Rattus norvegicus Rps23 Small ribosomal subunit protein uS12 [P62268]

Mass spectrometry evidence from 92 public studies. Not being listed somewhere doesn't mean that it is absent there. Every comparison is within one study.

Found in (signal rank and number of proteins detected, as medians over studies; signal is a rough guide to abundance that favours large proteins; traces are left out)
- INS-1 cells: rank 170 of 5000 (1 study)
- heart primordium: rank 220 of 7200 (1 study)
- Sertoli cells: rank 180 of 4400 (1 study)
- thymus: rank 170 of 3800 (1 study)
- spermatocytes: rank 200 of 4300 (1 study)
- spermatids: rank 210 of 4200 (1 study)
- NR8383 cells: rank 280 of 6000 (1 study)
- primitive heart tube: rank 310 of 7100 (1 study)
- cultured neuronal cells: rank 370 of 6300 (1 study)
- glomerulus: rank 410 of 6200 (1 study)
- submandibular gland: rank 420 of 4700 (1 study)
- primary hepatocytes: rank 290 of 2200 (1 study)
- kidney tubules: rank 510 of 5900 (1 study)
- RCS cells: rank 390 of 3400 (1 study)
- INS-1E cells: rank 540 of 6300 (2 studies, 130 to 950)
- atrial cardiomyocytes: rank 460 of 4400 (1 study)
- spleen: rank 360 of 2600 (1 study)
- bone marrow mesenchymal stromal cells: rank 630 of 7300 (1 study)
- lung: rank 540 of 5100 (3 studies, 530 to 740)
- blood: rank 290 of 1400 (1 study)
- ovary: rank 390 of 2400 (1 study)
- PC12 cells: rank 560 of 3600 (3 studies, 400 to 630)
- testis: rank 530 of 3000 (4 studies, 390 to 630)
- prostate: rank 610 of 3900 (1 study)
- INS-1 832/13 cells: rank 630 of 3200 (1 study)
- liver: rank 660 of 3300 (12 studies, middle half 490 to 810)
- skeletal muscle: rank 600 of 2600 (2 studies, 460 to 730)
- kidney: rank 650 of 2900 (5 studies, 480 to 750)
- spinal cord: rank 930 of 4900 (3 studies, 630 to 1600)
- cerebellum molecular layer: rank 960 of 5100 (1 study)
- frontal cortex: rank 1100 of 5800 (2 studies, 410 to 1700)
- periodontal ligament: rank 360 of 600 (1 study)
- astrocytes: rank 900 of 3700 (1 study)
- brain: rank 850 of 3000 (8 studies, middle half 750 to 1000)
- muscle: rank 620 of 1400 (1 study)
- cerebellar white matter: rank 1200 of 4900 (1 study)
- cerebral cortex: rank 1000 of 3900 (1 study)
- cardiomyocytes: rank 1100 of 4000 (3 studies, 650 to 1200)
- cortical neurons: rank 1200 of 4700 (1 study)
- heart left ventricle: rank 1100 of 3300 (4 studies, 620 to 2400)
- oligodendrocyte precursor cells: rank 1100 of 3400 (1 study)
- heart: rank 1200 of 4000 (11 studies, middle half 730 to 1700)
- ependymal cells: rank 660 of 1100 (1 study)
- right atrium: rank 1500 of 5700 (1 study)
- left atrium: rank 1500 of 5600 (1 study)
- left ventricle: rank 1500 of 5400 (1 study)
- cardiac fibroblasts: rank 1100 of 2800 (1 study)
- neocortex: rank 1200 of 3300 (1 study)
- cardiomyocyte-neuron co-culture: rank 1100 of 2500 (1 study)
- bronchoalveolar lavage fluid: rank 760 of 1100 (1 study)
- right ventricle: rank 1700 of 5300 (1 study)
- hippocampus: rank 1600 of 4600 (8 studies, middle half 1200 to 1900)
- neurointermediate lobe of pituitary: rank 2200 of 7400 (2 studies, 1900 to 2400)
- trigeminal ganglion: rank 1800 of 4800 (1 study)
- lateral septum: rank 1900 of 3800 (1 study)
- medial amygdala: rank 2100 of 4500 (1 study)
- nucleus accumbens: rank 2800 of 5900 (2 studies, 2500 to 3100)

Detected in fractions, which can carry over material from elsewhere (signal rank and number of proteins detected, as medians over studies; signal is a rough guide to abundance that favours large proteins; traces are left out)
- INS-1E cells, membranes: rank 120 of 9300 (1 study)
- INS-1E cells, nucleus: rank 250 of 9300 (1 study)
- INS-1E cells, cytoplasm: rank 280 of 6800 (1 study)
- L6 myoblasts, membranes: rank 680 of 6200 (1 study)
- liver, microsomes: rank 710 of 5400 (1 study)
- PC12 cells, culture medium: rank 430 of 1900 (1 study)
- right ventricle, mitochondria: rank 540 of 2500 (1 study)
- brain, synaptic vesicles: rank 750 of 3200 (1 study)

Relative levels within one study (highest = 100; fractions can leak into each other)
- liver 100, spleen 97, testis 57, kidney 50, down to heart 26

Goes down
- nanoceria vs untreated, in rat H9c2 myoblast cells: 2.8× (n=3)
- Torin1 vs untreated, Fam134a knockout, in rat RCS chondrosarcoma cells: 1.6× (n=4)
- Torin1 vs untreated, Tex264 knockout, in rat RCS chondrosarcoma cells: 1.6× (n=4)

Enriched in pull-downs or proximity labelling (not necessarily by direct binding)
- Lys63-ubiquitin pull-down vs control pull-down, in pull-downs from primary rat cortical neuron cultures: 29× (n=3)
- Cypher-BioID2 pull-down vs BioID2 alone, in streptavidin pull-downs of biotinylated proteins from neonatal rat ventricular cardiomyocytes expressing BioID2: 2.8× (n=3)

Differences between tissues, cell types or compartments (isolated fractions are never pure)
- brain vs liver, in Rattus norvegicus: 1.7× lower (n=3)
- defect callus with scaffold vs contralateral bone, diabetic rats, 21 days, in femoral bone tissue of rats: 1.9× higher (n=4)
- cytoplasm vs total lysate, in Rattus norvegicus INS-1E cells: 1.8× lower (n=3)
- liver vs brain, in Rattus norvegicus: 3.3× higher (n=8, technical repeats)
- lung vs kidney, in Rattus norvegicus: 1.7× lower (n=4)
- skeletal muscle vs liver, both fresh frozen, in Rattus norvegicus: 2.5× lower (n=4)
- testis vs liver, both fresh frozen, in Rattus norvegicus: 1.8× lower (n=4)